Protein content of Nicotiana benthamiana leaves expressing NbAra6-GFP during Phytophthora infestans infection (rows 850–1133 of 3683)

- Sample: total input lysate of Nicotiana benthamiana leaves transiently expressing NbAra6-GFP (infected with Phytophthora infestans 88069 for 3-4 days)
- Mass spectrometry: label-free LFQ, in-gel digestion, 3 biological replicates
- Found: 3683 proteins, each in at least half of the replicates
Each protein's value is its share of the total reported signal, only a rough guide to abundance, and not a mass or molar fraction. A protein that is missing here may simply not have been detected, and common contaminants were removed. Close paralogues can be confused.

gene_or_accession,name,abundance (ppm),detected_in
NbD036721.1,"50S ribosomal protein L13, chloroplastic (XP_009786256.1)",100,3/3
NbD024768.1,S-adenosylmethionine synthetase (BAR72289.1),100,3/3
NbD048841.1,"succinate dehydrogenase subunit 5, mitochondrial-like (XP_016448102.1)",100,3/3
NbD013269.1,"phosphoglucomutase, cytoplasmic (XP_019258608.1)",100,3/3
NbD005033.1,uncharacterized protein LOC107785981 (XP_016462902.1),100,3/3
NbD014144.1,"DNA repair RAD52-like protein 2, chloroplastic (XP_019229554.1)",100,3/3
NbD047944.1,"citrate synthase, mitochondrial (XP_009793713.1)",100,3/3
NbD044652.1,Aminocyclopropanecarboxylate oxidase (BAR72291.1),100,3/3
NbD009771.1,lipoxygenase homology domain-containing protein 1-like (XP_016472500.1),100,3/3
NbE03058799.1,NADH dehydrogenase [ubiquinone] 1 beta subcomplex subunit 9-like isoform X2 (XP_019242706.1),100,3/3
NbD037735.1,"NAD(P)H-quinone oxidoreductase subunit U, chloroplastic-like (XP_016457106.1)",100,3/3
NbD050071.1,"dicarboxylate transporter 1, chloroplastic (XP_019223860.1)",100,3/3
NbD018500.1,"phosphoglycerate kinase, cytosolic (XP_019255498.1)",100,3/3
NbD018648.1,"glycine dehydrogenase (decarboxylating), mitochondrial (XP_009620998.1)",100,3/3
NbD030112.1,"ATP-dependent Clp protease proteolytic subunit-related protein 1, chloroplastic (XP_019237930.1)",100,3/3
NbD017632.1,ubiquitin-fold modifier 1 isoform X2 (XP_019265716.1),100,3/3
NbD046667.1,uncharacterized protein LOC107811196 (XP_016491566.1),100,3/3
NbD025467.1,pectinesterase-like (XP_009771845.1),100,3/3
NbD007092.1,mitochondrial outer membrane protein porin 2-like (XP_019223882.1),100,3/3
NbD002368.1,cytochrome b5-like (XP_016505311.1),100,3/3
NbD031945.1,"adenylate kinase, chloroplastic (XP_019242945.1)",100,3/3
NbD006056.1,"2-C-methyl-D-erythritol 4-phosphate cytidylyltransferase, chloroplastic (XP_019230922.1)",99,3/3
NbD016496.1,endochitinase EP3-like (XP_016454693.1),99,3/3
NbE05065213.1,phosphoprotein ECPP44-like (XP_019227404.1),99,3/3
NbD019712.1,60S ribosomal protein L30-like (XP_019226899.1),98,3/3
NbE03055649.1,"electron transfer flavoprotein subunit alpha, mitochondrial-like (XP_016495816.1)",98,3/3
NbD021753.1,"succinate dehydrogenase subunit 7A, mitochondrial (XP_016476761.1)",98,3/3
NbD050972.1,"2-methyl-6-phytyl-1,4-hydroquinone methyltransferase, chloroplastic-like (XP_016470894.1)",98,3/3
NbD027529.1,methylecgonone reductase-like (XP_019265855.1),98,3/3
NbD040344.1,"dihydrolipoyl dehydrogenase 2, chloroplastic-like (XP_016458638.1)",98,3/3
NbD050280.1,"50S ribosomal protein L15, chloroplastic-like (XP_016442978.1)",98,3/3
NbD035825.1,proteasome subunit alpha type-1-B-like (XP_009771200.1),98,3/3
NbD013286.1,thioredoxin H-type 1-like (XP_016468113.1),98,3/3
NbD014989.1,60S ribosomal protein L6-like (XP_019245444.1),98,3/3
NbD016046.1,60S ribosomal protein L5-like (XP_016438102.1),98,3/3
NbD022835.1,basic 7S globulin-like (XP_019249667.1),97,3/3
NbD048785.1,uncharacterized abhydrolase domain-containing protein DDB_G0269086-like (XP_009803449.1),97,3/3
NbD021317.1,probable mannitol dehydrogenase (XP_009623569.1),97,3/3
NbE03057825.1,"bifunctional aspartokinase/homoserine dehydrogenase, chloroplastic-like (XP_019266143.1)",97,3/3
NbD043857.1,basic blue protein (XP_019265802.1),97,3/3
NbD027489.1,26S proteasome non-ATPase regulatory subunit 7 homolog A (XP_016497233.1),97,3/3
NbE05067153.1,putative phosphatidylglycerol/phosphatidylinositol transfer protein DDB_G0282179 (XP_016456587.1),97,3/3
NbD002205.1,"50S ribosomal protein L34, chloroplastic (XP_019249801.1)",96,3/3
NbD030751.1,proteasome subunit beta type-5-like (XP_016508647.1),96,3/3
NbD016395.1,14-3-3 protein 4 (XP_019254760.1),96,3/3
NbD021872.1,uncharacterized protein LOC109241710 (XP_019264022.1),96,3/3
NbE03061895.1,"Partial, 30S ribosomal protein S20, chloroplastic-like (XP_009789256.1)",95,3/3
NbD047801.1,chloroplastic lipocalin-like (XP_016482535.1),95,3/3
NbD044412.1,uncharacterized protein LOC109242323 (XP_019264738.1),95,2/3
NbD040551.1,60S ribosomal protein L7-2 (XP_019262847.1),95,3/3
NbD032653.1,"thiosulfate/3-mercaptopyruvate sulfurtransferase 1, mitochondrial-like (XP_016492346.1)",95,3/3
NbD029956.1,probable small nuclear ribonucleoprotein F (XP_019255711.1),95,3/3
NbD005237.1,"photosynthetic NDH subunit of lumenal location 3, chloroplastic-like (XP_016445648.1)",94,3/3
NbE05067444.1,succinate--CoA ligase,94,3/3
NbD001227.1,uncharacterized protein LOC107808814 (XP_016488865.1),94,3/3
NbD010110.1,defensin J1-2-like (XP_016447537.1),94,3/3
NbD011077.1,V-type proton ATPase subunit H-like (XP_019238822.1),94,3/3
NbD029852.1,uncharacterized protein LOC109224894 (XP_019245006.1),94,3/3
NbD047961.1,flagellar radial spoke protein 5-like isoform X1 (XP_016450697.1),93,3/3
NbD049789.1,S-norcoclaurine synthase 1-like (XP_019227307.1),93,3/3
NbD030316.1,"protein TIC 20-II, chloroplastic (XP_009791046.1)",93,3/3
NbD034396.1,adenylate kinase 4-like (XP_019264479.1),92,3/3
NbE03059562.1,early nodulin-like protein 2 (XP_016449436.1),92,3/3
NbD045636.1,"3-ketoacyl-CoA thiolase 2, peroxisomal (XP_019240792.1)",92,3/3
NbD048677.1,villin-3-like (XP_019252006.1),92,3/3
NbD050412.1,"delta-aminolevulinic acid dehydratase, chloroplastic-like (XP_016477063.1)",92,3/3
NbD006194.1,"protein LOW PSII ACCUMULATION 3, chloroplastic-like (XP_016477127.1)",91,3/3
NbD022944.1,60S ribosomal protein L6-like isoform X1 (XP_009772155.1),91,3/3
NbE44072342.1,staphylococcal nuclease domain-containing protein 1 isoform X2 (XP_009775778.1),91,3/3
NbE05063541.1,"thylakoid lumenal 29 kDa protein, chloroplastic (XP_016473265.1)",91,3/3
NbE05063379.1,"gamma carbonic anhydrase 1, mitochondrial-like (XP_009612501.1)",91,3/3
NbD032745.1,rhodanese-like domain-containing protein 10 (XP_016457875.1),91,3/3
NbD050361.1,"probable mitochondrial-processing peptidase subunit beta, mitochondrial (XP_016474030.1)",91,3/3
NbE03059359.1,"probable L-ascorbate peroxidase 6, chloroplastic isoform X1 (XP_016469841.1)",90,3/3
NbD005513.1,,90,3/3
NbD009483.1,"glycine-rich RNA-binding protein 2, mitochondrial-like (XP_016479122.1)",90,3/3
NbD029721.1,putative methyltransferase DDB_G0268948 (XP_016509640.1),90,3/3
NbD024597.1,"triosephosphate isomerase, cytosolic (XP_019224789.1)",90,3/3
NbD017944.1,uncharacterized protein At4g28440-like (XP_016467100.1),90,3/3
NbD019138.1,Aminocyclopropanecarboxylate oxidase (BAR72288.1),90,3/3
NbD052015.1,universal stress protein PHOS34-like (XP_019238982.1),89,3/3
NbE05065766.1,"dihydrolipoyllysine-residue acetyltransferase component 4 of pyruvate dehydrogenase complex, chloroplastic-like (XP_016438830.1)",89,3/3
NbD036801.1,adenine phosphoribosyltransferase 1-like (XP_019253222.1),89,3/3
NbD010372.1,60S ribosomal protein L32-1-like (XP_009790634.1),89,3/3
NbD030007.1,secoisolariciresinol dehydrogenase-like (XP_009776711.1),89,3/3
NbE03056433.1,uncharacterized protein LOC109205840 (XP_019224140.1),88,3/3
NbD028706.1,"signal recognition particle 54 kDa protein, chloroplastic (XP_019250854.1)",88,3/3
NbE44071915.1,"thioredoxin X, chloroplastic (XP_019261089.1)",88,3/3
NbD027112.1,uncharacterized protein LOC109239933 (XP_019262084.1),88,3/3
NbD020443.1,"allene oxide cyclase 4, chloroplastic-like (XP_016442104.1)",88,3/3
NbD045751.1,glutathione S-transferase U9-like (XP_016503244.1),88,3/3
NbD040741.1,"3-oxoacyl-[acyl-carrier-protein] synthase I, chloroplastic-like (XP_016482312.1)",88,3/3
NbD022422.1,"pyruvate dehydrogenase E1 component subunit alpha, mitochondrial-like (XP_019226071.1)",88,3/3
NbE03057996.1,"LL-diaminopimelate aminotransferase, chloroplastic (XP_019253297.1)",88,3/3
NbD004162.1,ran-binding protein 1 homolog c-like (XP_019230640.1),87,3/3
NbD050556.1,proteasome subunit beta type-4-like (XP_016461797.1),87,3/3
NbD038758.1,cytochrome b-c1 complex subunit 6-like (XP_019249965.1),87,3/3
NbD038490.1,nascent polypeptide-associated complex subunit alpha-like protein 1 (XP_016501789.1),87,3/3
NbD011628.1,cathepsin B-like isoform X1 (XP_019228152.1),87,3/3
NbD043988.1,"light-induced protein, chloroplastic (XP_016504394.1)",87,3/3
NbE03058633.1,uncharacterized protein LOC107817814 (XP_016499177.1),87,3/3
NbD003994.1,"50S ribosomal protein L6, chloroplastic-like (XP_016483153.1)",87,3/3
NbD042540.1,remorin-like (XP_019237468.1),87,3/3
NbD050345.1,"psbP domain-containing protein 2, chloroplastic isoform X2 (XP_019265538.1)",87,3/3
NbD009206.1,haloalkane dehalogenase-like (XP_016454218.1),86,3/3
NbD026654.1,uncharacterized protein LOC109223487 (XP_019243361.1),86,3/3
NbD019974.1,sorbitol dehydrogenase (XP_016448243.1),86,3/3
NbD027077.1,aldehyde dehydrogenase family 7 member B4-like (XP_016475284.1),86,3/3
NbD018658.1,40S ribosomal protein S26-3-like (XP_019248231.1),86,3/3
NbD003290.1,calreticulin (XP_019242768.1),86,3/3
NbD014692.1,copper transport protein ATX1-like (XP_016443302.1),86,3/3
NbD027122.1,papain-like cysteine proteinase 6 (AQQ13385.1),86,3/3
NbD026471.1,uncharacterized protein LOC109216105 (XP_019235782.1),85,3/3
NbD025811.1,uncharacterized protein LOC107761618 (XP_016435344.1),85,3/3
NbD019341.1,"D-glycerate 3-kinase, chloroplastic (XP_019252258.1)",85,3/3
NbD007146.1,superoxide dismutase,85,3/3
NbD014907.1,"indole-3-glycerol phosphate synthase, chloroplastic-like (XP_009795959.1)",84,3/3
NbD043187.1,uncharacterized protein LOC109231095 isoform X1 (XP_019252197.1),84,3/3
NbD031742.1,aquaporin PIP2-4-like (XP_016437196.1),84,3/3
NbD041839.1,"malate dehydrogenase, mitochondrial (XP_016468597.1)",84,3/3
NbD023333.1,histone H2A-like (XP_016478327.1),84,3/3
NbD012011.1,peroxisomal (S)-2-hydroxy-acid oxidase (XP_019251654.1),84,3/3
NbE03058619.1,probable galacturonosyltransferase 6 isoform X1 (XP_009775839.1),83,2/3
NbE44070311.1,14-3-3-like protein 16R (XP_019225398.1),83,3/3
NbD001798.1,translocase of chloroplast 34-like (XP_016457516.1),83,3/3
NbD036995.1,beta-D-xylosidase 1 isoform X1 (XP_009804070.1),83,3/3
NbE05063558.1,"plastoglobulin-1, chloroplastic-like (XP_016497558.1)",83,3/3
NbD014572.1,beta-xylosidase/alpha-L-arabinofuranosidase 2-like (XP_016497975.1),83,3/3
NbD005296.1,aldo-keto reductase family 4 member C10-like isoform X1 (XP_016441555.1),83,3/3
NbD038554.1,"succinate dehydrogenase subunit 6, mitochondrial-like (XP_019267656.1)",83,3/3
NbD049217.1,chloroplast PsbP3 precursor (AFH58003.1),82,3/3
NbD042373.1,uncharacterized protein LOC107827535 (XP_016510174.1),82,3/3
NbD029897.1,60S acidic ribosomal protein P2A-like (XP_016445868.1),82,3/3
NbD030474.1,"fatty-acid-binding protein 3, chloroplastic (XP_019249623.1)",82,3/3
NbE03054881.1,ubiquitin-conjugating enzyme E2 (ANE23920.1),82,3/3
NbD013353.1,aquaporin PIP2-7 (XP_016467340.1),82,3/3
NbD005008.1,fasciclin-like arabinogalactan protein 8 (XP_019244732.1),82,3/3
NbD049414.1,"ATP-dependent Clp protease proteolytic subunit-related protein 3, chloroplastic (XP_009782460.1)",82,3/3
NbD005865.1,"fructose-bisphosphate aldolase, cytoplasmic isozyme 1 isoform X1 (XP_016454392.1)",82,3/3
NbD009282.1,mitochondrial-processing peptidase subunit alpha-like (XP_019245878.1),82,3/3
NbD018988.1,"probable plastid-lipid-associated protein 6, chloroplastic (XP_009802070.1)",82,3/3
NbD040189.1,DEAD-box ATP-dependent RNA helicase 56-like isoform X1 (XP_019236214.1),81,3/3
NbD011891.1,uncharacterized protein LOC107777504 (XP_016453029.1),81,3/3
NbD003332.1,"thylakoid lumenal 17.9 kDa protein, chloroplastic (XP_009771223.1)",81,3/3
NbD015710.1,"malate dehydrogenase, glyoxysomal-like (XP_009790667.1)",81,3/3
NbD026141.1,"30S ribosomal protein S1, chloroplastic (XP_019253254.1)",81,3/3
NbD024763.1,"aldehyde dehydrogenase family 2 member B7, mitochondrial-like (XP_016458382.1)",81,3/3
NbD023675.1,probable NADH dehydrogenase [ubiquinone] 1 alpha subcomplex subunit 12 (XP_019223605.1),81,3/3
NbD030151.1,uncharacterized protein LOC109231312 (XP_019252486.1),81,3/3
NbE03055120.1,"ferredoxin--NADP reductase, root-type isozyme, chloroplastic-like (XP_016476660.1)",81,3/3
NbE44072729.1,glutamate decarboxylase (XP_016476602.1),80,3/3
NbD043511.1,universal stress protein PHOS34 (XP_019253374.1),80,3/3
NbD032494.1,uncharacterized protein LOC107784179 (XP_016460748.1),80,3/3
NbE44072382.1,40S ribosomal protein S27-2-like (XP_019265673.1),80,3/3
NbD001471.1,"ferritin-1, chloroplastic (XP_019231012.1)",79,3/3
NbD000465.1,proteasome subunit beta type-6 (XP_019245712.1),79,3/3
NbD017091.1,"50S ribosomal protein L24, chloroplastic-like (XP_016479261.1)",79,3/3
NbD006798.1,sm-like protein LSM36B (XP_019254355.1),79,3/3
NbE05066062.1,"protein translocase subunit SECA1, chloroplastic (XP_019244306.1)",78,3/3
NbD045071.1,"aspartate aminotransferase, cytoplasmic (XP_019263309.1)",78,3/3
NbE44069864.1,tropinone reductase homolog At5g06060-like (XP_019241242.1),78,3/3
NbD029086.1,S-formylglutathione hydrolase (XP_019238916.1),78,3/3
NbD022660.1,"methionine aminopeptidase 1B, chloroplastic (XP_019259301.1)",78,3/3
NbD002548.1,"photosynthetic NDH subunit of subcomplex B 5, chloroplastic-like (XP_016460186.1)",77,3/3
NbD025863.1,PRA1 family protein F2-like (XP_016469996.1),77,3/3
NbD032700.1,aldehyde dehydrogenase (XP_019247696.1),77,3/3
NbD038127.1,delta-1-pyrroline-5-carboxylate synthase-like isoform X1 (XP_016475785.1),77,3/3
NbD033030.1,histone H4-like (XP_019250598.1),77,3/3
NbE03055596.1,alcohol dehydrogenase class-3-like (XP_016452957.1),77,3/3
NbD014681.1,pathogenesis-related protein STH-2-like (XP_019260778.1),77,3/3
NbE03054249.1,"pyruvate kinase 1, cytosolic-like (XP_016503432.1)",77,3/3
NbD024818.1,"glycine--tRNA ligase 1, mitochondrial-like (XP_009780577.1)",77,3/3
NbD030599.1,"endo-1,3/1,4-beta-D-glucanase-like (XP_009788741.1)",77,3/3
NbD004973.1,NADH-cytochrome b5 reductase-like protein (XP_019245723.1),77,3/3
NbD001279.1,"protoporphyrinogen oxidase, chloroplastic isoform X1 (XP_009763738.1)",76,3/3
NbD008305.1,cytochrome b5 (XP_019248939.1),76,3/3
NbD039426.1,26S proteasome non-ATPase regulatory subunit 14 homolog (XP_019232453.1),76,3/3
NbD037585.1,"UDP-sulfoquinovose synthase, chloroplastic-like (XP_016477137.1)",76,3/3
NbD023275.1,cytochrome b5-like (XP_016499323.1),76,3/3
NbD008394.1,uncharacterized protein LOC109231007 (XP_019252071.1),76,3/3
NbD032166.1,cytochrome b561 and DOMON domain-containing protein At3g25290-like (XP_016445892.1),76,3/3
NbD005168.1,asparagine synthetase [glutamine-hydrolyzing]-like (XP_016496738.1),76,3/3
NbD043052.1,"protein TOC75-3, chloroplastic (XP_009622241.1)",75,3/3
NbD046924.1,"protein EMBRYO SAC DEVELOPMENT ARREST 3, chloroplastic (XP_016445729.1)",75,3/3
NbD003233.1,nucleoside diphosphate kinase 3-like (XP_019261349.1),75,3/3
NbD014713.1,NADH dehydrogenase [ubiquinone] 1 alpha subcomplex subunit 13-B (XP_019253725.1),75,3/3
NbD011552.2,cysteine proteinase aleuran type (AAZ32410.1),75,3/3
NbD048918.1,uncharacterized protein LOC109228827 (XP_019249611.1),75,3/3
NbD050162.1,uncharacterized protein LOC109218600 (XP_019238525.1),75,3/3
NbD043492.1,putative lactoylglutathione lyase (XP_019267740.1),75,3/3
NbE05063564.1,protein disulfide-isomerase-like (XP_018631719.1),74,3/3
NbD040286.1,proliferating cell nuclear antigen-like (XP_016453999.1),74,3/3
NbD037606.1,adenine phosphoribosyltransferase 3-like isoform X1 (XP_016464035.1),74,3/3
NbD014268.1,40S ribosomal protein S17 (XP_019241484.1),74,3/3
NbD039376.1,"bifunctional L-3-cyanoalanine synthase/cysteine synthase 2, mitochondrial (XP_019265591.1)",74,3/3
NbD048979.1,60S ribosomal protein L13a-4-like (XP_016477376.1),74,3/3
NbE03062563.1,"50S ribosomal protein L12, chloroplastic (XP_016453427.1)",73,3/3
NbD007967.1,uncharacterized protein LOC109225485 (XP_019245705.1),73,3/3
NbE05066270.1,cysteine proteinase inhibitor 5-like (XP_019246619.1),73,3/3
NbD040735.1,"sulfite reductase 1 [ferredoxin], chloroplastic (XP_019237566.1)",73,3/3
NbD034187.1,syntaxin-121-like (XP_019225491.1),73,3/3
NbE03055088.1,formate--tetrahydrofolate ligase (XP_019227859.1),72,3/3
NbD025143.1,14-3-3 protein 9 (XP_019250548.1),72,3/3
NbD023909.1,"heat shock 70 kDa protein, mitochondrial (XP_016451212.1)",72,3/3
NbD044432.1,glutathione S-transferase T1-like (XP_019264208.1),72,3/3
NbD048871.1,"ferredoxin-dependent glutamate synthase, chloroplastic (XP_019254667.1)",72,3/3
NbD041808.1,quinone oxidoreductase-like (XP_016454916.1),72,3/3
NbE03055170.1,"uncharacterized oxidoreductase At1g06690, chloroplastic (XP_009757611.1)",72,3/3
NbD052459.1,"outer envelope pore protein 24A, chloroplastic-like (XP_016468543.1)",72,3/3
NbD043268.1,probable linoleate 9S-lipoxygenase 5 isoform X1 (XP_016445061.1),72,3/3
NbD040718.1,uncharacterized protein LOC108946218 (XP_018628448.1),72,3/3
NbD047578.1,kirola-like (XP_009612232.1),72,3/3
NbD027300.1,"uroporphyrinogen decarboxylase 1, chloroplastic-like (XP_016479184.1)",72,3/3
NbD050769.1,"betaine aldehyde dehydrogenase, chloroplastic-like (XP_016448154.1)",71,3/3
NbD035858.1,"2-C-methyl-D-erythritol 2,4-cyclodiphosphate synthase, chloroplastic isoform X2 (XP_009758087.1)",70,3/3
NbE05066995.1,"Partial, uncharacterized protein LOC108943857 (XP_018623879.1)",70,3/3
NbD029667.1,glutaredoxin-C4 (XP_019229247.1),70,3/3
NbD030889.1,fasciclin-like arabinogalactan protein 1 (XP_019245660.1),70,3/3
NbD049796.1,long chain acyl-CoA synthetase 4-like (XP_009780452.1),70,3/3
NbD004374.1,"Partial, ATP-dependent zinc metalloprotease FTSH 2, chloroplastic (XP_018624755.1)",70,3/3
NbD035033.1,nectarin-1-like (XP_019225992.1),69,3/3
NbD039428.1,L-galactose dehydrogenase (XP_019232952.1),69,3/3
NbD022429.1,"cell division protein FtsZ homolog 1, chloroplastic-like (XP_019226802.1)",69,3/3
NbD038494.1,guanosine nucleotide diphosphate dissociation inhibitor 2-like (XP_016449493.1),69,3/3
NbD032107.1,uracil phosphoribosyltransferase (XP_019250445.1),69,3/3
NbD036934.1,"protein CutA, chloroplastic-like (XP_016499240.1)",69,3/3
NbD032193.1,"peptidyl-prolyl cis-trans isomerase CYP26-2, chloroplastic (XP_019244124.1)",69,3/3
NbD037058.1,"probable 3-hydroxyisobutyrate dehydrogenase-like 1, mitochondrial (XP_016488908.1)",69,3/3
NbD030612.1,coatomer subunit gamma-like (XP_019250109.1),69,3/3
NbD010866.1,eukaryotic translation initiation factor 3 subunit I-like isoform X1 (XP_016515077.1),69,3/3
NbD029342.1,uncharacterized protein LOC107764665 (XP_016438755.1),69,3/3
NbD050976.1,probable histone H2A variant 1 (XP_019230501.1),69,3/3
NbE05067366.1,NADH dehydrogenase subunit J (plastid) (NP_054502.1),68,3/3
NbE44071995.1,glyoxysomal fatty acid beta-oxidation multifunctional protein MFP-a (XP_009769326.1),68,3/3
NbE03060203.1,heat shock 70 kDa protein 15-like (XP_019237219.1),68,3/3
NbE05065390.1,cinnamoyl-CoA reductase 1-like (XP_009618541.2),68,3/3
NbD035095.1,glutathione S-transferase-like (XP_016514601.1),68,3/3
NbD004407.1,probable protein disulfide-isomerase A6 (XP_016486857.1),68,3/3
NbD000556.1,epidermis-specific secreted glycoprotein EP1-like (XP_016497862.1),68,3/3
NbD045087.1,peptidyl-prolyl cis-trans isomerase FKBP15-1-like (XP_016461444.1),68,3/3
NbD031906.1,40S ribosomal protein S3a (XP_019247516.1),68,3/3
NbD018372.1,uncharacterized protein LOC107808286 (XP_016488279.1),68,3/3
NbD034735.1,V-type proton ATPase subunit d2 (XP_019252055.1),67,3/3
NbD039206.1,"uroporphyrinogen decarboxylase, chloroplastic (XP_009610649.1)",67,3/3
NbD028931.1,DNA-damage-repair/toleration protein DRT100-like (XP_009617306.1),67,3/3
NbD042613.1,elongation factor 1-alpha-like (XP_019260935.1),67,3/3
NbD031931.1,nuclear transport factor 2-like isoform X1 (XP_016452520.1),67,3/3
NbD014131.2,"peptidyl-prolyl cis-trans isomerase FKBP19, chloroplastic-like isoform X1 (XP_016512504.1)",67,3/3
NbD038044.1,universal stress protein PHOS32-like (XP_019235829.1),67,3/3
NbD040159.1,"chaperone protein ClpD, chloroplastic-like isoform X1 (XP_016454511.1)",67,3/3
NbD022738.1,probable transaldolase (XP_009788658.1),67,3/3
NbD022796.1,macrophage migration inhibitory factor homolog (XP_016465569.1),67,3/3
NbD045466.1,"psbP domain-containing protein 1, chloroplastic-like (XP_016468910.1)",67,3/3
NbD007938.1,"alpha-glucan phosphorylase, H isozyme (XP_016501666.1)",67,3/3
NbD036671.1,Nb cell deth marker (CBK52316.1),67,3/3
NbD052966.1,"protein FLUORESCENT IN BLUE LIGHT, chloroplastic-like (XP_016470766.1)",66,3/3
NbD017866.1,annexin D1-like (XP_019266422.1),66,3/3
NbD029225.1,uncharacterized protein LOC104248456 (XP_009803012.1),66,3/3
NbE03060855.1,"protein TIC 62, chloroplastic isoform X1 (XP_009804191.1)",66,3/3
NbE03057219.1,"probable glutamyl endopeptidase, chloroplastic isoform X1 (XP_009774672.1)",66,3/3
NbD011354.1,uncharacterized protein At2g34160-like (XP_019236219.1),65,3/3
NbE03055148.1,"nifU-like protein 1, chloroplastic (XP_016482288.1)",65,3/3
NbE03055699.1,calnexin homolog 1-like (XP_016510187.1),65,3/3
NbE03059560.1,uncharacterized protein LOC104234758 (XP_009786701.1),65,3/3
NbD016785.1,"psbP domain-containing protein 4, chloroplastic-like (XP_016464299.1)",65,3/3
NbD046245.1,uncharacterized protein LOC109243952 (XP_019266515.1),65,3/3
NbD010517.1,60S ribosomal protein L28-1-like (XP_016489954.1),65,3/3
NbD036458.1,probable phospholipid hydroperoxide glutathione peroxidase (XP_019264669.1),65,3/3
NbD013463.1,hydroxymethylglutaryl-CoA synthase-like (XP_016474649.1),65,3/3
NbD021703.1,uncharacterized protein LOC109224875 (XP_019244982.1),65,3/3
NbD048984.1,"protein CHAPERONE-LIKE PROTEIN OF POR1, chloroplastic-like isoform X1 (XP_016505615.1)",64,3/3
NbE05063849.1,"protease Do-like 2, chloroplastic (XP_019263077.1)",64,3/3
NbD036509.1,"glutamate-1-semialdehyde 2,1-aminomutase, chloroplastic (XP_019231458.1)",64,3/3
NbD001486.1,5-methylthioadenosine/S-adenosylhomocysteine nucleosidase 2 (XP_009799362.1),64,3/3
NbD018739.1,hypersensitive-induced response protein 4 (XP_009593153.1),64,3/3
NbD033346.1,"aminomethyltransferase, mitochondrial (XP_019252116.1)",64,3/3
NbD032603.1,"protein plastid transcriptionally active 16, chloroplastic (XP_019233593.1)",64,3/3
NbD049984.1,secoisolariciresinol dehydrogenase-like (XP_019257180.1),64,3/3
NbE44074339.1,60S ribosomal protein L35-like isoform X2 (XP_009790725.1),64,3/3
NbD022838.1,basic 7S globulin-like (XP_019253658.1),63,3/3
NbD002738.1,coatomer subunit epsilon-1-like (XP_016461833.1),63,3/3
NbD003503.1,acylsugar acyltransferase 3-like (XP_016453912.1),63,3/3
NbD042707.1,methionine gamma-lyase-like (XP_019267306.1),63,3/3
NbD008017.1,uncharacterized protein LOC109205588 (XP_019223847.1),63,3/3